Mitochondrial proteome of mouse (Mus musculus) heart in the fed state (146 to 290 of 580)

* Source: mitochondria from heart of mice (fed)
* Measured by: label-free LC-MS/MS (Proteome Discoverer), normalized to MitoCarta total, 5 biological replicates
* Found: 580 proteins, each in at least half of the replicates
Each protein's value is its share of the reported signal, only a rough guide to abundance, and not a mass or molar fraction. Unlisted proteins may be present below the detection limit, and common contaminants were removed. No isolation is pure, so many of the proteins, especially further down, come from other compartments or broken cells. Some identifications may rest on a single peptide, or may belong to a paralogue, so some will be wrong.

Dynamin-like GTPase OPA1, mitochondrial (Opa1): 870 ppm; NADH dehydrogenase [ubiquinone] flavoprotein 3, mitochondrial (Ndufv3): 870 ppm; NADH dehydrogenase [ubiquinone] 1 beta subcomplex subunit 11, mitochondrial (Ndufb11): 860 ppm; Alpha-methylacyl-CoA racemase (Amacr): 820 ppm; NADH dehydrogenase [ubiquinone] 1 subunit C2 (Ndufc2): 820 ppm; Lipoamide acyltransferase component of branched-chain alpha-keto acid dehydrogenase complex, mitochondrial (Dbt): 820 ppm; ATP synthase F(0) complex subunit j, mitochondrial (Atp5mj): 800 ppm; Glutathione S-transferase kappa 1 (Gstk1): 800 ppm; Sorting and assembly machinery component 50 homolog (Samm50): 780 ppm; Cytochrome c oxidase subunit 7A2, mitochondrial (Cox7a2): 780 ppm; NADH dehydrogenase [ubiquinone] 1 beta subcomplex subunit 3 (Ndufb3): 770 ppm; CDGSH iron-sulfur domain-containing protein 1 (Cisd1): 770 ppm; Mitochondrial carnitine/acylcarnitine carrier protein (Slc25a20): 750 ppm; NADH dehydrogenase [ubiquinone] 1 beta subcomplex subunit 7 (Ndufb7): 690 ppm; Heat shock protein 75 kDa, mitochondrial (Trap1): 680 ppm; Ubiquinone biosynthesis monooxygenase COQ6, mitochondrial (Coq6): 680 ppm; GrpE protein homolog 1, mitochondrial (Grpel1): 670 ppm; D-beta-hydroxybutyrate dehydrogenase, mitochondrial (Bdh1): 660 ppm; Succinate--CoA ligase [GDP-forming] subunit beta, mitochondrial (Suclg2): 660 ppm; Acyl carrier protein, mitochondrial (Ndufab1): 660 ppm; 3-hydroxyisobutyrate dehydrogenase, mitochondrial (Hibadh): 640 ppm; Isoleucine--tRNA ligase, mitochondrial (Iars2): 630 ppm; Methylglutaconyl-CoA hydratase, mitochondrial (Auh): 630 ppm; Mitochondrial proton/calcium exchanger protein (Letm1): 620 ppm; Citramalyl-CoA lyase, mitochondrial (Clybl): 610 ppm; Ornithine aminotransferase, mitochondrial (Oat): 610 ppm; Methylmalonyl-CoA mutase, mitochondrial (Mmut): 600 ppm; Acyl-CoA dehydrogenase family member 10 (Acad10): 590 ppm; MICOS complex subunit Mic27 (Apool): 570 ppm; Mitochondrial pyruvate carrier 2 (Mpc2): 560 ppm.
2-oxoisovalerate dehydrogenase subunit alpha, mitochondrial (Bckdha): 550 ppm; Enoyl-CoA delta isomerase 2 (Eci2): 550 ppm; ADP-ribose glycohydrolase MACROD1 (Macrod1): 510 ppm; Cytochrome c oxidase subunit 7C, mitochondrial (Cox7c): 470 ppm; Short/branched chain specific acyl-CoA dehydrogenase, mitochondrial (Acadsb): 460 ppm; Complement component 1 Q subcomponent-binding protein, mitochondrial (C1qbp): 460 ppm; Adenylate kinase 2, mitochondrial (Ak2): 460 ppm; NADH dehydrogenase [ubiquinone] 1 alpha subcomplex subunit 11 (Ndufa11): 450 ppm; Inorganic pyrophosphatase 2, mitochondrial (Ppa2): 440 ppm; Mitochondrial inner membrane m-AAA protease component AFG3L2 (Afg3l2): 430 ppm; Succinate-semialdehyde dehydrogenase, mitochondrial (Aldh5a1): 430 ppm; Adenosine 5'-monophosphoramidase HINT2 (Hint2): 430 ppm; Mitochondrial carrier homolog 2 (Mtch2): 430 ppm; (3R)-3-hydroxyacyl-CoA dehydrogenase (Hsd17b8): 420 ppm; Alpha-ketoglutarate dehydrogenase component 4 (Kgd4): 420 ppm; Complex I assembly factor ACAD9, mitochondrial (Acad9): 410 ppm; Isobutyryl-CoA dehydrogenase, mitochondrial (Acad8): 400 ppm; Large ribosomal subunit protein uL2m (Mrpl2): 400 ppm; Mitofusin-1 (Mfn1): 400 ppm; NADH dehydrogenase [ubiquinone] 1 beta subcomplex subunit 2, mitochondrial (Ndufb2): 400 ppm; NADH dehydrogenase [ubiquinone] 1 beta subcomplex subunit 6 (Ndufb6): 400 ppm; GTP:AMP phosphotransferase AK3, mitochondrial (Ak3): 380 ppm; NADP-dependent malic enzyme, mitochondrial (Me3): 380 ppm; Elongation factor G, mitochondrial (Gfm1): 380 ppm; Mitochondrial pyruvate carrier 1 (Mpc1): 380 ppm; Prostaglandin E synthase 2 (Ptges2): 370 ppm; [Pyruvate dehydrogenase (acetyl-transferring)] kinase isozyme 2, mitochondrial (Pdk2): 370 ppm; NADH dehydrogenase [ubiquinone] 1 alpha subcomplex subunit 3 (Ndufa3): 350 ppm; MICOS complex subunit Mic26 (Apoo): 350 ppm; Glutaryl-CoA dehydrogenase, mitochondrial (Gcdh): 330 ppm.
Amine oxidase [flavin-containing] B (Maob): 330 ppm; Serine hydrolase BPHL (Bphl): 320 ppm; Mitochondrial fission process protein 1 (Mtfp1): 320 ppm; Metaxin-2 (Mtx2): 320 ppm; 3-oxoacyl-[acyl-carrier-protein] reductase (Cbr4): 310 ppm; Large ribosomal subunit protein mL65 (Mrps30): 290 ppm; Mitochondrial import inner membrane translocase subunit TIM44 (Timm44): 280 ppm; Catalase (Cat): 280 ppm; NAD(P)H oxidoreductase RTN4IP1, mitochondrial (Rtn4ip1): 270 ppm; ATPase inhibitor, mitochondrial (Atp5if1): 270 ppm; 2-oxoisovalerate dehydrogenase subunit beta, mitochondrial (Bckdhb): 260 ppm; FAST kinase domain-containing protein 4 (Tbrg4): 260 ppm; Elongation factor Ts, mitochondrial (Tsfm): 260 ppm; Kynurenine--oxoglutarate transaminase 3 (Kyat3): 260 ppm; Mitochondrial-processing peptidase subunit alpha (Pmpca): 260 ppm; D-glutamate cyclase, mitochondrial (Dglucy): 250 ppm; Malonyl-CoA decarboxylase, mitochondrial (Mlycd): 250 ppm; [Pyruvate dehydrogenase (acetyl-transferring)] kinase isozyme 1, mitochondrial (Pdk1): 250 ppm; sn-1-specific diacylglycerol lipase ABHD11 (Abhd11): 250 ppm; Adenylate kinase 4, mitochondrial (Ak4): 250 ppm; Prostaglandin reductase-3 (Ptgr3): 240 ppm; Sterol carrier protein 2 (Scp2): 240 ppm; Ferrochelatase, mitochondrial (Fech): 230 ppm; NAD-dependent protein deacylase sirtuin-5, mitochondrial (Sirt5): 230 ppm; MICOS complex subunit MIC13 (Micos13): 230 ppm; Translational activator of cytochrome c oxidase 1 (Taco1): 220 ppm; Succinate dehydrogenase cytochrome b560 subunit, mitochondrial (Sdhc): 220 ppm; Mitochondrial-processing peptidase subunit beta (Pmpcb): 220 ppm; Peroxisomal acyl-coenzyme A oxidase 1 (Acox1): 220 ppm; AFG1-like ATPase (Afg1l): 220 ppm.
FUN14 domain-containing protein 2 (Fundc2): 220 ppm; Enoyl-[acyl-carrier-protein] reductase, mitochondrial (Mecr): 220 ppm; Transcription factor A, mitochondrial (Tfam): 210 ppm; Ubiquinone biosynthesis O-methyltransferase, mitochondrial (Coq3): 210 ppm; Cysteine desulfurase (Nfs1): 210 ppm; Methionine-R-sulfoxide reductase B2, mitochondrial (Msrb2): 200 ppm; Cytosol aminopeptidase (Lap3): 200 ppm; NADPH-dependent 3-demethoxyubiquinone 3-hydroxylase, mitochondrial (Coq7): 200 ppm; Mitochondrial import receptor subunit TOM40 homolog (Tomm40): 200 ppm; 2-methoxy-6-polyprenyl-1,4-benzoquinol methylase, mitochondrial (Coq5): 200 ppm; Large ribosomal subunit protein bL12m (Mrpl12): 190 ppm; NADH-ubiquinone oxidoreductase chain 5 (Mtnd5): 190 ppm; Peroxisomal multifunctional enzyme type 2 (Hsd17b4): 190 ppm; Presequence protease, mitochondrial (Pitrm1): 190 ppm; L-2-hydroxyglutarate dehydrogenase, mitochondrial (L2hgdh): 190 ppm; Large ribosomal subunit protein uL11m (Mrpl11): 190 ppm; Cytochrome b-c1 complex subunit 10 (Uqcr11): 190 ppm; Epimerase family protein SDR39U1 (Sdr39u1): 190 ppm; Hydroxymethylglutaryl-CoA lyase, mitochondrial (Hmgcl): 190 ppm; Oxaloacetate tautomerase Fahd2a, mitochondrial (Fahd2a): 180 ppm; DnaJ homolog subfamily A member 3, mitochondrial (Dnaja3): 180 ppm; Oxidoreductase NAD-binding domain-containing protein 1 (Oxnad1): 180 ppm; ATP-dependent Clp protease proteolytic subunit, mitochondrial (Clpp): 180 ppm; Protein FAM162A (Fam162a): 180 ppm; Malate dehydrogenase, cytoplasmic (Mdh1): 180 ppm; Transmembrane protein 126A (Tmem126a): 180 ppm; Mitochondrial potassium channel ATP-binding subunit (Abcb8): 170 ppm; SRA stem-loop-interacting RNA-binding protein, mitochondrial (Slirp): 170 ppm; Persulfide dioxygenase ETHE1, mitochondrial (Ethe1): 170 ppm; ATPase family AAA domain-containing protein 3A (Atad3a): 170 ppm.
Isochorismatase domain-containing protein 2A (Isoc2a): 170 ppm; Hydroxyacid-oxoacid transhydrogenase, mitochondrial (Adhfe1): 160 ppm; Sulfide:quinone oxidoreductase, mitochondrial (Sqor): 160 ppm; [Pyruvate dehydrogenase (acetyl-transferring)] kinase isozyme 4, mitochondrial (Pdk4): 160 ppm; Enoyl-CoA hydratase domain-containing protein 2, mitochondrial (Echdc2): 160 ppm; Hexokinase-2 (Hk2): 150 ppm; Mitochondrial import inner membrane translocase subunit Tim9 (Timm9): 150 ppm; Cytochrome c oxidase copper chaperone (Cox17): 150 ppm; CDGSH iron-sulfur domain-containing protein 3, mitochondrial (Cisd3): 150 ppm; Oxaloacetate tautomerase FAHD1, mitochondrial (Fahd1): 150 ppm; Mitochondrial glutamate carrier 1 (Slc25a22): 150 ppm; Mitochondrial import inner membrane translocase subunit Tim13 (Timm13): 140 ppm; Aflatoxin B1 aldehyde reductase member 2 (Akr7a2): 140 ppm; NADH dehydrogenase [ubiquinone] 1 alpha subcomplex subunit 1 (Ndufa1): 140 ppm; Glyceraldehyde-3-phosphate dehydrogenase (Gapdh): 140 ppm; Thioredoxin, mitochondrial (Txn2): 130 ppm; Lysophosphatidic acid phosphatase type 6 (Acp6): 130 ppm; Enoyl-CoA hydratase domain-containing protein 3, mitochondrial (Echdc3): 130 ppm; Thioredoxin reductase 2, mitochondrial (Txnrd2): 130 ppm; Glyoxylate reductase/hydroxypyruvate reductase (Grhpr): 130 ppm; Serine hydroxymethyltransferase, mitochondrial (Shmt2): 130 ppm; Small ribosomal subunit protein mS35 (Mrps35): 120 ppm; ATP-dependent (S)-NAD(P)H-hydrate dehydratase (Naxd): 120 ppm; NADH dehydrogenase [ubiquinone] 1 alpha subcomplex assembly factor 4 (Ndufaf4): 120 ppm; Mitochondrial coenzyme A transporter SLC25A42 (Slc25a42): 120 ppm.